# Rat plasma lipids after versus before a single meal on a high-fat diet

Rats fed a high-fat diet for a short period had plasma sampled before or after a single meal, and lipids were profiled by negative-mode LC-MS. A high-fat meal delivers a large load of dietary triglyceride in chylomicrons, and lipoprotein lipase releases fatty acids from it into the circulation.

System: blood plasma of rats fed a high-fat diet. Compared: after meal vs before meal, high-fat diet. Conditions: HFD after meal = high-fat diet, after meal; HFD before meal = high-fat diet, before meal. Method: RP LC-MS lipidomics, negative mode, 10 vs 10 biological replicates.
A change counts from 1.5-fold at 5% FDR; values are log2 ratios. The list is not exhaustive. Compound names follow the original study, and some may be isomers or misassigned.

Of 231 compounds compared, 21 were higher and 8 lower in “HFD after meal” than in “HFD before meal”.

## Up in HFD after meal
  PE 34:1 — +2.1, 10/10 agree
  PE 36:3 — +1.8, 10/10 agree
  Cer 40:0;O2 — +1.7, 10/10 agree
  Cer 34:0;O2 — +1.6, 10/10 agree
  PS 16:0_22:4 — +1.5, 9/10 agree
  PE 38:2 — +1.5, 9/9 agree
  Cer 18:0;O2/24:0;(2OH) — +1.3, 10/10 agree
  PG 36:2 — +1.2, 10/10 agree
  PI 36:1 — +1.2, 10/10 agree
  PI 34:1 — +1.2, 9/10 agree
  LPE 18:2 — +1.0, 9/10 agree
  PC 32:1 — +0.9, 10/10 agree
  Cer 42:0;O3 — +0.8, 10/10 agree
  HexCer 14:1;O2/20:0;O — +0.8, 10/10 agree
  PE 36:2 — +0.8, 10/10 agree
  PI 36:3 — +0.8, 10/10 agree
  Cer 40:0;O3 — +0.7, 10/10 agree
  Cer 18:1;O2/20:0 — +0.7, 8/10 agree
  PC 33:1 — +0.7, 10/10 agree
  Cer 38:1;O2 — +0.6, 10/10 agree
  PC 34:3 — +0.6, 9/10 agree

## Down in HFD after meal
  Eicosapentaenoic acid — -1.3, 10/10 agree
  LPC O-16:0 — -1.1, 10/10 agree
  LPC 22:4 — -1.1, 8/9 agree
  Dihomo-gamma-linolenic acid — -1.0, 10/10 agree
  LPC O-18:1 — -0.9, 9/9 agree
  LPC 22:5 — -0.7, 8/10 agree
  FA 20:4 — -0.7, 10/10 agree
  LPC 20:3 — -0.7, 10/10 agree

Several phosphatidylethanolamines, phosphatidylinositols and saturated ceramides rise after the meal. EPA, dihomo-gamma-linolenic acid, arachidonic acid and several polyunsaturated or ether-linked lysophosphatidylcholines fall.